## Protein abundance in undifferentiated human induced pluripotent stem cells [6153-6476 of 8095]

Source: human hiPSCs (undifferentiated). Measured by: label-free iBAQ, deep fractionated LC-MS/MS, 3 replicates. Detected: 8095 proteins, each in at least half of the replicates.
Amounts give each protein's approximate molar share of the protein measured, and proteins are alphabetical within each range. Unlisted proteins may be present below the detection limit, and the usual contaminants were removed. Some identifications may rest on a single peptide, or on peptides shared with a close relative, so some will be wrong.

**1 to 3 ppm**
Symbol	Name
ABCA3	Phospholipid-transporting ATPase ABCA3
ABCB10	ATP-binding cassette sub-family B member 10, mitochondrial
ABHD17B	Alpha/beta hydrolase domain-containing protein 17B
ABRAXAS1	BRCA1-A complex subunit Abraxas 1
ACBD5	Acyl-CoA-binding domain-containing protein 5
ACOT11	Acyl-coenzyme A thioesterase 11
ACOX3	Peroxisomal acyl-coenzyme A oxidase 3
ACVR1	Activin receptor type-1
ADGRL3	Adhesion G protein-coupled receptor L3
AEBP1	Adipocyte enhancer-binding protein 1
ALG13	UDP-N-acetylglucosamine transferase subunit ALG13
ANO6	Anoctamin-6
ARHGAP19	Rho GTPase-activating protein 19
ARHGAP32	Rho GTPase-activating protein 32
ARHGAP44	Rho GTPase-activating protein 44
ATF7	Cyclic AMP-dependent transcription factor ATF-7
ATP13A3	Polyamine-transporting ATPase 13A3
B4GALNT1	Beta-1,4 N-acetylgalactosaminyltransferase 1
B4GALT1	Beta-1,4-galactosyltransferase 1
BRSK2	Serine/threonine-protein kinase BRSK2
BSN	Protein bassoon
C5orf24	UPF0461 protein C5orf24
C8orf82	UPF0598 protein C8orf82
CACHD1	VWFA and cache domain-containing protein 1
CALCOCO2	Calcium-binding and coiled-coil domain-containing protein 2
CAPN15	Calpain-15
CAPN6	Calpain-6
CASP7	Caspase-7
CCDC112	Coiled-coil domain-containing protein 112
CCDC136	Coiled-coil domain-containing protein 136
CCDC71	Coiled-coil domain-containing protein 71
CCNL1	Cyclin-L1
CCNT2	Cyclin-T2
CCNYL1	Cyclin-Y-like protein 1
CCP110	Centriolar coiled-coil protein of 110 kDa
CDC42BPA	Serine/threonine-protein kinase MRCK alpha
CDC42SE2	CDC42 small effector protein 2
CDCP1	CUB domain-containing protein 1
CDH4	Cadherin-4
CDK18	Cyclin-dependent kinase 18
CELSR2	Cadherin EGF LAG seven-pass G-type receptor 2
CERS5	Ceramide synthase 5
CFI	Complement factor I
CHL1	Neural cell adhesion molecule L1-like protein
CHM	Rab proteins geranylgeranyltransferase component A 1
CHPF2	Chondroitin sulfate glucuronyltransferase
CLASRP	CLK4-associating serine/arginine rich protein
CLIP3	CAP-Gly domain-containing linker protein 3
CLK3	Dual specificity protein kinase CLK3
CNTNAP2	Contactin-associated protein-like 2
CNTNAP4	Contactin-associated protein-like 4
CNTNAP5	Contactin-associated protein-like 5
COMTD1	Catechol O-methyltransferase domain-containing protein 1
CRELD1	Protein disulfide isomerase CRELD1
CRIPTO	Protein Cripto
CTBS	Di-N-acetylchitobiase
CTDSP1	Carboxy-terminal domain RNA polymerase II polypeptide A small phosphatase 1
CYBA	Cytochrome b-245 light chain
CYRIA	CYFIP-related Rac1 interactor A
DDX25	ATP-dependent RNA helicase DDX25
DENND5B	DENN domain-containing protein 5B
DHDDS	Dehydrodolichyl diphosphate synthase complex subunit DHDDS
DHRSX	Polyprenol dehydrogenase
DHX34	Probable ATP-dependent RNA helicase DHX34
DMTN	Dematin
DNAJC1	DnaJ homolog subfamily C member 1
DNAJC18	DnaJ homolog subfamily C member 18
DOC2A	Double C2-like domain-containing protein alpha
DOCK10	Dedicator of cytokinesis protein 10
DPP4	Dipeptidyl peptidase 4
DPP6	A-type potassium channel modulatory protein DPP6
DSE	Dermatan-sulfate epimerase
DYSF	Dysferlin
ELOVL1	Very long chain fatty acid elongase 1
ELP4	Elongator complex protein 4
EMB	Embigin
ENTPD4	Ectonucleoside triphosphate diphosphohydrolase 4
ENTR1	Endosome-associated-trafficking regulator 1
EPC1	Enhancer of polycomb homolog 1
FAAH2	Fatty-acid amide hydrolase 2
FAIM	Fas apoptotic inhibitory molecule 1
FAM221A	Protein FAM221A
FAM234B	Protein FAM234B
FAM76B	Protein FAM76B
FAM91A1	Protein FAM91A1
FARP2	FERM, ARHGEF and pleckstrin domain-containing protein 2
FBP1	Fructose-1,6-bisphosphatase 1
FBXL15	F-box/LRR-repeat protein 15
FBXO45	F-box/SPRY domain-containing protein 1
FCHSD1	F-BAR and double SH3 domains protein 1
FIG4	Polyphosphoinositide phosphatase
FIGN	Fidgetin
FIZ1	Flt3-interacting zinc finger protein 1
FKBPL	FK506-binding protein-like
FNIP2	Folliculin-interacting protein 2
FRMD8	FERM domain-containing protein 8
GABBR2	Gamma-aminobutyric acid type B receptor subunit 2
GALNS	N-acetylgalactosamine-6-sulfatase
GARRE1	Granule associated Rac and RHOG effector protein 1
GBA2	Non-lysosomal glucosylceramidase
GCAT	2-amino-3-ketobutyrate coenzyme A ligase, mitochondrial
GCC1	GRIP and coiled-coil domain-containing protein 1
GDAP2	Ganglioside-induced differentiation-associated protein 2
GDPD1	Lysophospholipase D GDPD1
GDPGP1	GDP-D-glucose phosphorylase 1
GEMIN8	Gem-associated protein 8
GGT7	Glutathione hydrolase 7
GNB5	Guanine nucleotide-binding protein subunit beta-5
GPALPP1	GPALPP motifs-containing protein 1
GPRASP2	G-protein coupled receptor-associated sorting protein 2
GPRIN3	G protein-regulated inducer of neurite outgrowth 3
GSE1	Genetic suppressor element 1
GTPBP2	GTP-binding protein 2
GUCY1B1	Guanylate cyclase soluble subunit beta-1
HABP4	Intracellular hyaluronan-binding protein 4
HDAC7	Histone deacetylase 7
HECW2	E3 ubiquitin-protein ligase HECW2
HEMK2	Methyltransferase HEMK2
HIRA	Protein HIRA
HLA-B	HLA class I histocompatibility antigen, B alpha chain
HMGN1	Non-histone chromosomal protein HMG-14
HOXB6	Homeobox protein Hox-B6
HTRA2	Serine protease HTRA2, mitochondrial
IFFO1	Non-homologous end joining factor IFFO1
IGFBP4	Insulin-like growth factor-binding protein 4
IGSF21	Immunoglobulin superfamily member 21
IL1RAP	Interleukin-1 receptor accessory protein
ING4	Inhibitor of growth protein 4
IPO13	Importin-13
KANK1	KN motif and ankyrin repeat domain-containing protein 1
KANSL2	KAT8 regulatory NSL complex subunit 2
KAT14	Cysteine-rich protein 2-binding protein
KAT2A	Histone acetyltransferase KAT2A
KCTD3	BTB/POZ domain-containing protein KCTD3
KDM5A	Lysine-specific demethylase 5A
KIAA1549	UPF0606 protein KIAA1549
KIF3C	Kinesin-like protein KIF3C
KLHL22	Kelch-like protein 22
KLHL25	Kelch-like protein 25
KLHL42	Kelch-like protein 42
KPTN	KICSTOR complex protein kaptin
LARP6	La-related protein 6
LHFPL2	LHFPL tetraspan subfamily member 2 protein
LIAS	Lipoyl synthase, mitochondrial
LIMCH1	LIM and calponin homology domains-containing protein 1
LIMD2	LIM domain-containing protein 2
LMO3	LIM domain only protein 3
LMTK2	Serine/threonine-protein kinase LMTK2
LONRF2	LON peptidase N-terminal domain and RING finger protein 2
LRIF1	Ligand-dependent nuclear receptor-interacting factor 1
MACO1	Macoilin
MACROD1	ADP-ribose glycohydrolase MACROD1
MAF1	Repressor of RNA polymerase III transcription MAF1 homolog
MAP2K5	Dual specificity mitogen-activated protein kinase kinase 5
MATN2	Matrilin-2
MCC	Colorectal mutant cancer protein
MEGF8	Multiple epidermal growth factor-like domains protein 8
MET	Hepatocyte growth factor receptor
MGAT5	Alpha-1,6-mannosylglycoprotein 6-beta-N-acetylglucosaminyltransferase A
MME	Neprilysin
MMS22L	Protein MMS22-like
MPP7	MAGUK p55 subfamily member 7
MRM1	rRNA methyltransferase 1, mitochondrial
MRPL35	Large ribosomal subunit protein bL35m
MT-ATP6	ATP synthase F(0) complex subunit a
MTNAP1	Mitochondrial nucleoid-associated protein 1
MYLK	Myosin light chain kinase, smooth muscle
MYO10	Unconventional myosin-X
MYOF	Myoferlin
NARF	Nuclear prelamin A recognition factor
NBPF12	NBPF family member NBPF12
NDEL1	Nuclear distribution protein nudE-like 1
NDRG1	Protein NDRG1
NDUFAF1	Complex I intermediate-associated protein 30, mitochondrial
NDUFB2	NADH dehydrogenase [ubiquinone] 1 beta subcomplex subunit 2, mitochondrial
NF2	Merlin
NHEJ1	Non-homologous end-joining factor 1
NHSL3	NHS-like protein 3
NTS	Neurotensin/neuromedin N
NUDT4B	Diphosphoinositol polyphosphate phosphohydrolase NUDT4B
OGFOD3	2-oxoglutarate and iron-dependent oxygenase domain-containing protein 3
OLFML3	Olfactomedin-like protein 3
OTC	Ornithine transcarbamylase, mitochondrial
PAAT	ATPase PAAT
PAG1	Phosphoprotein associated with glycosphingolipid-enriched microdomains 1
PALM3	Paralemmin-3
PANK2	Pantothenate kinase 2, mitochondrial
PARD6G	Partitioning defective 6 homolog gamma
PARP4	Protein mono-ADP-ribosyltransferase PARP4
PARP8	Protein mono-ADP-ribosyltransferase PARP8
PCBP4	Poly(rC)-binding protein 4
PCDHGB7	Protocadherin gamma-B7
PDLIM2	PDZ and LIM domain protein 2
PDZD4	PDZ domain-containing protein 4
PDZRN3	E3 ubiquitin-protein ligase PDZRN3
PGAP6	Post-GPI attachment to proteins factor 6
PIAS1	E3 SUMO-protein ligase PIAS1
PKD2	Polycystin-2
PKIA	cAMP-dependent protein kinase inhibitor alpha
PLAAT3	Phospholipase A and acyltransferase 3
PLCL1	Inactive phospholipase C-like protein 1
PLEKHA8	Pleckstrin homology domain-containing family A member 8
PLEKHO1	Pleckstrin homology domain-containing family O member 1
PLOD2	Procollagen-lysine,2-oxoglutarate 5-dioxygenase 2
PLSCR3	Phospholipid scramblase 3
PMS2P11	Putative postmeiotic segregation increased 2-like protein 11
PNISR	Arginine/serine-rich protein PNISR
POC5	Centrosomal protein POC5
POMT1	Protein O-mannosyl-transferase 1
POT1	Protection of telomeres protein 1
PPP1R9A	Neurabin-1
PPP2R2D	Serine/threonine-protein phosphatase 2A 55 kDa regulatory subunit B delta isoform
PRDM11	PR domain-containing protein 11
PRKRIP1	PRKR-interacting protein 1
PRPF38B	Pre-mRNA-splicing factor 38B
PRPF40B	Pre-mRNA-processing factor 40 homolog B
PRXL2B	Prostamide/prostaglandin F synthase
PTEN	Phosphatidylinositol 3,4,5-trisphosphate 3-phosphatase and dual-specificity protein phosphatase PTEN
PWWP2A	PWWP domain-containing protein 2A
RAB11FIP2	Rab11 family-interacting protein 2
RAB22A	Ras-related protein Rab-22A
RAB27A	Ras-related protein Rab-27A
RAD17	Cell cycle checkpoint protein RAD17
RAP2C	Ras-related protein Rap-2c
RASA3	Ras GTPase-activating protein 3
RBBP9	Serine hydrolase RBBP9
REEP3	Receptor expression-enhancing protein 3
RETREG2	Reticulophagy regulator 2
RFX3	Transcription factor RFX3
RFX7	DNA-binding protein RFX7
RIMBP2	RIMS-binding protein 2
RMC1	Regulator of MON1-CCZ1 complex
RMND1	Required for meiotic nuclear division protein 1 homolog
RPAIN	RPA-interacting protein
RPP25L	Ribonuclease P protein subunit p25-like protein
RPP40	Ribonuclease P protein subunit p40
RPS6KB2	Ribosomal protein S6 kinase beta-2
RSPRY1	RING finger and SPRY domain-containing protein 1
RTKN2	Rhotekin-2
RTL8C	Retrotransposon Gag-like protein 8C
RTN2	Reticulon-2
RUFY2	RUN and FYVE domain-containing protein 2
RXRA	Retinoic acid receptor RXR-alpha
SAMD8	Sphingomyelin synthase-related protein 1
SATB1	DNA-binding protein SATB1
SCAF11	Protein SCAF11
SCAMP5	Secretory carrier-associated membrane protein 5
SCOC	Short coiled-coil protein
SDR39U1	Epimerase family protein SDR39U1
SEC14L1	SEC14-like protein 1
SEZ6L	Seizure 6-like protein
SH3PXD2A	SH3 and PX domain-containing protein 2A
SIRT3	NAD-dependent protein deacetylase sirtuin-3, mitochondrial
SLBP	Histone RNA hairpin-binding protein
SLC20A1	Sodium-dependent phosphate transporter 1
SLC26A11	Sodium-independent sulfate anion transporter
SLC33A1	Acetyl-coenzyme A transporter 1
SLC35E1	Solute carrier family 35 member E1
SLC39A6	Zinc transporter ZIP6
SLC39A7	Zinc transporter SLC39A7
SLC4A8	Electroneutral sodium bicarbonate exchanger 1
SLC8A1	Sodium/calcium exchanger 1
SLX4	Structure-specific endonuclease subunit SLX4
SMAD5	Mothers against decapentaplegic homolog 5
SMIM8	Small integral membrane protein 8
SNIP1	Smad nuclear-interacting protein 1
SNRPN	Small nuclear ribonucleoprotein-associated protein N
SOX11	Transcription factor SOX-11
SOX9	Transcription factor SOX-9
SP2	Transcription factor Sp2
SPIRE1	Protein spire homolog 1
SRSF12	Serine/arginine-rich splicing factor 12
SS18L1	Calcium-responsive transactivator
SS18L2	SS18-like protein 2
STEAP3	Metalloreductase STEAP3
STOX2	Storkhead-box protein 2
STX10	Syntaxin-10
STXBP5L	Syntaxin-binding protein 5-like
SUFU	Suppressor of fused homolog
SULT1A1	Sulfotransferase 1A1
SURF1	Surfeit locus protein 1
SUV39H2	Histone-lysine N-methyltransferase SUV39H2
TAF12	Transcription initiation factor TFIID subunit 12
TANC2	Protein TANC2
TANK	TRAF family member-associated NF-kappa-B activator
TAPT1	Transmembrane anterior posterior transformation protein 1 homolog
TCEAL5	Transcription elongation factor A protein-like 5
TCTN2	Tectonic-2
TDG	G/T mismatch-specific thymine DNA glycosylase
TENM2	Teneurin-2
TESC	Calcineurin B homologous protein 3
THG1L	Probable tRNA(His) guanylyltransferase
THTPA	Thiamine-triphosphatase
TLCD1	TLC domain-containing protein 1
TMCC1	Transmembrane and coiled-coil domains protein 1
TNS1	Tensin-1
TNS3	Tensin-3
TOR1B	Torsin-1B
TPBG	Trophoblast glycoprotein
TPRN	Taperin
TPST1	Protein-tyrosine sulfotransferase 1
TRIT1	tRNA dimethylallyltransferase
TRMT11	tRNA (guanine(10)-N(2))-methyltransferase TRMT11
TSC22D4	TSC22 domain family protein 4
TSEN2	tRNA-splicing endonuclease subunit Sen2
TTLL4	Tubulin monoglutamylase TTLL4
TTYH1	Protein tweety homolog 1
TUSC2	Tumor suppressor candidate 2
UBE3D	E3 ubiquitin-protein ligase E3D
USP35	Ubiquitin carboxyl-terminal hydrolase 35
USP46	Ubiquitin carboxyl-terminal hydrolase 46
VPS54	Vacuolar protein sorting-associated protein 54
WBP4	WW domain-binding protein 4
WDR19	WD repeat-containing protein 19
WDR91	WD repeat-containing protein 91
YAE1	Protein YAE1 homolog
ZBTB40	Zinc finger and BTB domain-containing protein 40
ZBTB9	Zinc finger and BTB domain-containing protein 9
ZC3HAV1L	Zinc finger CCCH-type antiviral protein 1-like
ZMAT4	Zinc finger matrin-type protein 4
ZNF292	Zinc finger protein 292
ZNF3	Zinc finger protein 3
ZNF507	Zinc finger protein 507
ZNF740	Zinc finger protein 740